AHCYL2 (Adenosylhomocysteinase 3) in Homo sapiens (entries 1 to 244 of 488)

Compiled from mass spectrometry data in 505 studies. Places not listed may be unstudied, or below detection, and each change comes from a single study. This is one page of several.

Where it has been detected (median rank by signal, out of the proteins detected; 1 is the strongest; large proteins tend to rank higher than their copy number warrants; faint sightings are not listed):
iPSC-derived retinal pigment epithelium; #270 of 7600 (1 study)
retinal pigment epithelium; #400 of 7100 (1 study)
meningioma; #170 of 1100 (3 studies, 100 to 310)
H1944 cells; #360 of 2700 (1 study)
meninges; #370 of 2800 (2 studies, 340 to 400)
H1299 cells; #570 of 5700 (2 studies, 300 to 840)
medulla oblongata; #430 of 2900 (1 study)
pancreatic β-like cell spheroids; #420 of 2400 (1 study)
LGG275 astrocytoma cells; #630 of 5300 (1 study)
colon goblet cells; #710 of 6800 (1 study)
Purkinje cells; #520 of 3400 (1 study)
BT-549 cells; #740 of 6100 (2 studies, 600 to 880)
ascending colon; #470 of 2300 (1 study)
colon mucosa; #610 of 3700 (4 studies, 470 to 2500)
occipital cortex; #620 of 3800 (1 study)
PSN1 cells; #950 of 8900 (1 study)
spinal cord; #300 of 820 (1 study)
lymphoma cell lines; #1100 of 9100 (1 study)
olfactory bulb; #650 of 3000 (2 studies, 460 to 850)
pheochromocytoma cells; #720 of 3600 (1 study)
ReN-derived astrocytes; #580 of 2300 (1 study)
subplate; #350 of 830 (1 study)
exocrine pancreas parenchyma; #930 of 5900 (1 study)
blood platelets; #690 of 3200 (3 studies, 650 to 1600)
temporal lobe; #750 of 3800 (1 study)
renal proximal tubular epithelial cells; #1100 of 7500 (1 study)
brainstem; #790 of 4000 (1 study)
induced neurons; #1100 of 7600 (3 studies, 860 to 3300)
parietal cortex; #770 of 3700 (1 study)
cerebellar white matter; #380 of 890 (1 study)
renal proximal tubular epithelial cells (Homo sapiens with BK polyomavirus); #1100 of 7500 (1 study)
pancreatic stroma; #950 of 5300 (1 study)
intestine; #670 of 2600 (1 study)
iPSC-derived neurons; #1200 of 7500 (4 studies, 1100 to 2400)
CHLA-266 cells; #700 of 2700 (1 study)
Hs 578T cells; #1000 of 5500 (1 study)
K029A cells; #1100 of 6600 (1 study)
entorhinal cortex; #980 of 4800 (1 study)
metastatic tumor; #650 of 2100 (1 study)
perirhinal cortex; #1000 of 4900 (1 study)
MO3.13 cells; #720 of 2400 (2 studies, 410 to 1000)
striatum; #430 of 840 (1 study)
dorsolateral prefrontal cortex; #800 of 2800 (1 study)
iPSC-derived dopaminergic neurons; #1400 of 8800 (1 study)
skin tumor; #1200 of 6500 (1 study)
ACH-3P cells; #790 of 2600 (1 study)
frontal cortex; #970 of 3900 (4 studies, 300 to 1500)
kidney; #1100 of 4500 (3 studies, 770 to 1600)
dorsal subventricular zone; #440 of 770 (1 study)
glioblastoma cells; #1300 of 6800 (4 studies, 810 to 3700)
lateral ganglionic eminence; #450 of 770 (1 study)
intestinal epithelial cell monolayers; #1200 of 5500 (1 study)
substantia nigra; #1200 of 5000 (2 studies, 230 to 2100)
cerebral cortex; #1100 of 4600 (6 studies, 500 to 1500)
medial ganglionic eminence; #460 of 760 (1 study)
KCNR cells; #1600 of 8700 (1 study)
brain; #1200 of 4900 (4 studies, 330 to 1800)
SW1463 cells; #1600 of 8600 (1 study)
epidermis; #850 of 2400 (2 studies, 680 to 1000)
proximal colon; #680 of 1600 (1 study)
iPSC-derived neural stem cells (Homo sapiens with Zika virus); #670 of 1500 (1 study)
tear fluid; #970 of 3100 (4 studies, 510 to 1000)
urothelial tumoroids; #1100 of 3800 (1 study)
iPSC-derived neural stem cells; #690 of 1500 (1 study)
platelets; #1000 of 3300 (6 studies, 610 to 2700)
iPSC-derived neural stem cells (Homo sapiens with Dengue virus); #690 of 1500 (1 study)
thyroid; #810 of 2100 (2 studies, 620 to 1000)
HaCaT cells (Homo sapiens with Human alphaherpesvirus 1); #1400 of 5800 (1 study)
pancreatic neuroendocrine neoplasm; #1500 of 7000 (1 study)
hippocampal graft (Homo sapiens with Mus musculus); #1600 of 7600 (1 study)
glioblastoma tumor; #1000 of 3100 (1 study)
U251 cells; #1500 of 6600 (2 studies, 1400 to 1600)
prefrontal cortex; #1300 of 5100 (2 studies, 840 to 1800)
embryonic stem cells; #1700 of 8100 (4 studies, 940 to 4400)
HFFF-TERT fibroblasts (Homo sapiens with Vaccinia virus); #1600 of 6900 (2 studies, 1400 to 1800)
urothelial cells; #1700 of 7500 (1 study)
fibroblasts; #1600 of 7000 (2 studies, 1200 to 2100)
differentiated neurons; #1100 of 3200 (1 study)
NUGC cells; #920 of 2200 (1 study)
tear fluid and conjunctival cells; #640 of 1100 (1 study)
colorectal tumor; #1200 of 4000 (3 studies, 350 to 3000)
HFFF-TERT fibroblasts; #1600 of 6900 (2 studies, 1500 to 1700)
temporal cortex; #1400 of 4800 (2 studies, 1200 to 1600)
fibroblasts (Homo sapiens with Human betaherpesvirus 5); #1600 of 6900 (1 study)
BJ-5ta cells; #1600 of 6400 (1 study)
foreskin fibroblasts; #1900 of 9000 (1 study)
skull; #1100 of 3300 (1 study)
urothelial cells (Homo sapiens with BK polyomavirus); #1700 of 7500 (1 study)
glioblastoma stem cells; #1000 of 2500 (1 study)
intestinal organoid monolayers (Homo sapiens with microbial community); #1600 of 6300 (1 study)
white matter; #1400 of 4700 (2 studies, 1300 to 1500)
neural stem cell spheroids; #1100 of 2600 (1 study)
distal colon; #810 of 1600 (1 study)
induced regulatory T cells; #1200 of 3500 (1 study)
skeletal muscle fibers; #840 of 1700 (4 studies, 720 to 2100)
small intestine epithelium; #620 of 890 (1 study)
transplanted colon organoids; #1400 of 4700 (1 study)
skeletal muscle; #1200 of 3100 (8 studies, middle half 910 to 1600)
terminal ileum; #820 of 1500 (1 study)
iPSC-derived cardiomyocytes; #1700 of 6200 (3 studies, 1600 to 1900)
HFFF-TERT fibroblasts (Homo sapiens with Human betaherpesvirus 5); #1800 of 7000 (2 studies, 1600 to 1900)
endometrium; #1300 of 4000 (1 study)
bone marrow plasma cells; #1400 of 3900 (1 study)
colorectal adenoma; #1600 of 5200 (2 studies)
cerebellum; #1400 of 3700 (4 studies, 700 to 2500)
SEM cells; #2000 of 8100 (1 study)
colon; #1500 of 4300 (6 studies, 410 to 2200)
esophagus; #1700 of 5800 (3 studies, 1100 to 2400)
lymph node; #1000 of 2000 (1 study)
brain microvascular endothelial cells; #1400 of 4100 (3 studies, 1400 to 1700)
rectal cancer; #1400 of 4000 (1 study)
OCI-Ly1 cells; #2000 of 7900 (1 study)
placental villi (Homo sapiens with Zika virus); #1300 of 3200 (1 study)
sensorimotor cortex; #1300 of 3200 (1 study)
skin; #1700 of 5200 (3 studies, 1000 to 2700)
tubulointerstitium; #840 of 1300 (1 study)
myotubes; #1100 of 2100 (1 study)
exocrine pancreas; #2000 of 6700 (1 study)
iPSC-derived midbrain dopaminergic neurons; #2000 of 6800 (2 studies, 1300 to 2600)
NUGC-4 cells; #1200 of 2300 (1 study)
placental villi; #1400 of 3200 (1 study)
hESC-derived organoids; #2000 of 7200 (1 study)
middle temporal gyrus; #1400 of 3200 (1 study)
fibroblasts (Homo sapiens with Murine respirovirus); #2100 of 7300 (1 study)
CA1 region of hippocampus; #1800 of 5300 (1 study)
pluripotent stem cells; #1800 of 5600 (1 study)
premotor cortex; #1500 of 3700 (1 study)
cerebral organoids; #1900 of 6100 (7 studies, 820 to 3000)
retina; #1600 of 4100 (2 studies, 1100 to 2200)
22Rv1 cells; #2000 of 6000 (3 studies, 940 to 4300)
THP-1 macrophages (Homo sapiens with Vaccinia virus); #2200 of 7200 (1 study)
high-grade glioma; #1500 of 3500 (2 studies, 1200 to 1800)
hippocampus; #1700 of 4200 (3 studies, 1400 to 2800)
BE(2)-C cells; #2200 of 7400 (1 study)
fibroblasts (Homo sapiens with human cytomegalovirus); #2100 of 6600 (1 study)
MAST109 cells; #2400 of 8700 (1 study)
Mast97 cells; #2500 of 8700 (1 study)
lung; #2300 of 7300 (4 studies, 2100 to 3000)
myoblasts; #1200 of 2000 (1 study)
ocular surface; #1100 of 1600 (1 study)
gastric cancer cell lines; #2400 of 7500 (1 study)
motor cortex; #1600 of 3000 (1 study)
HepG2 cells; #2400 of 7200 (8 studies, middle half 2100 to 5000)
Huh1 cells; #2200 of 5900 (2 studies, 2000 to 2300)
soleus muscle; #1700 of 3600 (1 study)
choroid plexus organoids; #2300 of 6300 (1 study)
pancreas; #2300 of 6200 (3 studies, 910 to 3500)
ovary; #1400 of 2300 (1 study)
activated CD4+ T cells; #1700 of 3400 (1 study)
mature monocyte-derived dendritic cells (Homo sapiens with human herpesvirus 1); #1800 of 3800 (1 study)
T cells; #2100 of 5300 (2 studies, 1500 to 2700)
epithelial cells; #1600 of 2900 (1 study)
regulatory T cells; #1600 of 3100 (1 study)
conventional CD4+ T cells; #1600 of 3000 (1 study)
DAOY cells; #2500 of 7000 (1 study)
urothelial tumor cells; #1800 of 3700 (1 study)
Caki-1 cells; #1400 of 2200 (1 study)
pancreatic islets; #2300 of 5800 (2 studies, 2200 to 2400)
monocyte-derived mature dendritic cells (Homo sapiens with Human alphaherpesvirus 2); #1900 of 3900 (1 study)
trophectoderm-like cells; #2800 of 8600 (1 study)
breast tumor; #2100 of 4700 (2 studies, 1400 to 2800)
AsPC-1 cells; #1900 of 4000 (1 study)
monocyte-derived mature dendritic cells (Homo sapiens with Human alphaherpesvirus 1); #1900 of 3900 (1 study)
paraganglioma; #1800 of 3500 (1 study)
QH cells; #1900 of 3500 (1 study)
mature monocyte-derived dendritic cells (Homo sapiens with human herpesvirus 2); #1900 of 3800 (1 study)
MM.1S cells; #2300 of 5400 (6 studies, 2000 to 3600)
brain organoids (Homo sapiens with Oropouche virus); #2300 of 5200 (1 study)
iPSC-derived microglia; #2600 of 6700 (2 studies, 880 to 4300)
honeycomb cyst airway; #1900 of 3500 (1 study)
sperm; #2300 of 5000 (3 studies, 1900 to 3200)
CD4+ CAR-T cells; #2300 of 5100 (1 study)
HFE145 cells; #1600 of 2400 (1 study)
HFFF-TERT fibroblasts (Homo sapiens with human cytomegalovirus); #2500 of 5800 (1 study)
enteroids; #2600 of 6300 (1 study)
monocyte-derived mature dendritic cells; #2000 of 3900 (1 study)
blastocyst; #2500 of 5800 (1 study)
anus; #1700 of 2600 (1 study)
SK-MEL-28 cells; #3400 of 11000 (1 study)
KMS-34 cells; #2200 of 4700 (1 study)
induced hepatocytes; #2500 of 5900 (1 study)
germinal vesicle oocytes; #2600 of 6000 (1 study)
prostate; #2300 of 4700 (2 studies, 1400 to 3100)
A549 cells; #2800 of 7200 (13 studies, middle half 1200 to 4300)
A2780 cells; #2900 of 7600 (2 studies, 1300 to 4500)
melanoma; #2800 of 7300 (3 studies, 2600 to 2900)
NCI-H2030 cells; #2700 of 6200 (1 study)
2-cell embryo; #2600 of 6100 (1 study)
iPSC-derived neuronal cells; #3000 of 7600 (1 study)
liver; #2400 of 4800 (3 studies, 2000 to 2600)
MCF-7 cells; #2900 of 7300 (6 studies, 840 to 5400)
iPSC-derived cortical neurons; #2500 of 5500 (2 studies, 2300 to 2800)
umbilical vein endothelial cells; #2600 of 5900 (3 studies, 1600 to 4500)
cortical organoids; #2400 of 4900 (3 studies, 2300 to 3000)
Calu-3 cells (Homo sapiens with Severe acute respiratory syndrome coronavirus 2); #3000 of 7400 (3 studies, 1800 to 3900)
OCI cells; #1800 of 2600 (1 study)
HK-2 cells; #2400 of 4600 (2 studies, 1900 to 2900)
lung endothelial cells; #3300 of 8500 (1 study)
glioblastoma primary cells; #2000 of 3200 (1 study)
lung tumor; #2700 of 5700 (4 studies, 1500 to 3600)
kidney endothelial cells; #3300 of 8500 (1 study)
RPMI 8226 cells; #2500 of 4900 (1 study)
naive pluripotent stem cells; #2400 of 4300 (1 study)
cancer cell lines; #2900 of 6600 (1 study)
KM12 cells; #2700 of 5500 (2 studies, 1700 to 3700)
brain endothelial cells; #3400 of 8500 (1 study)
induced pluripotent stem cells; #3200 of 7800 (11 studies, middle half 1600 to 4200)
coronary artery smooth muscle cells; #2300 of 3800 (1 study)
placenta barrier model; #3100 of 7000 (1 study)
blood outgrowth endothelial cells; #3300 of 8300 (1 study)
LNCaP cells; #2400 of 4400 (2 studies, 1000 to 3900)
tonsil; #2600 of 5000 (1 study)
LS180 cells; #3900 of 11000 (1 study)
ARPE-19 cells; #3000 of 6600 (2 studies, 1500 to 4500)
cardiac endothelial cells; #3400 of 8400 (1 study)
A549 cells (Homo sapiens with Influenza A virus); #3500 of 8800 (2 studies, 3400 to 3600)
monocytes; #2200 of 3400 (2 studies, 1800 to 2600)
dentate gyrus; #2600 of 4900 (1 study)
liver endothelial cells; #3500 of 8400 (1 study)
articular chondrocytes; #3200 of 7200 (1 study)
prostate cancer cells; #3500 of 8400 (2 studies, 2200 to 4700)
CD8+ CAR-T cells; #3000 of 6400 (1 study)
SH-SY5Y cells; #3400 of 8000 (10 studies, middle half 2000 to 4500)
cancer-associated fibroblasts; #3000 of 6400 (1 study)
kidney tubules; #2700 of 5000 (1 study)
monocyte-derived macrophages; #2900 of 5800 (3 studies, 1300 to 3200)
aortic endothelial cells; #3600 of 8600 (1 study)
iPSC-derived astrocytes; #3300 of 6900 (2 studies, 2700 to 3900)
U937 cells; #3100 of 6400 (1 study)
glioma stem cells; #3200 of 6800 (2 studies, 2200 to 4300)
ovarian clear cell carcinoma cells; #3100 of 6100 (1 study)
midbrain organoids; #2600 of 4400 (2 studies, 1600 to 3700)
colon organoids; #3400 of 7500 (1 study)
patient-derived tumoroids; #3300 of 6600 (1 study)
pancreatic tumor; #3700 of 8200 (2 studies, 2400 to 5000)
HEK293T cells; #3400 of 7000 (14 studies, middle half 1800 to 3900)
kidney tubulointerstitium; #3300 of 6800 (1 study)
jejunal enterocytes; #3200 of 6200 (1 study)
Ishikawa cells; #3400 of 6800 (1 study)
MDA-MB-231 cells; #3200 of 6000 (6 studies, 1000 to 5900)
iPSC-derived astrocytes (Homo sapiens with JC polyomavirus); #3500 of 7600 (1 study)
Caco-2 cells (Homo sapiens with Severe acute respiratory syndrome coronavirus 2); #2900 of 4900 (1 study)
kidney cortex; #3200 of 6200 (1 study)
patient-derived glioblastoma cells; #2600 of 4100 (1 study)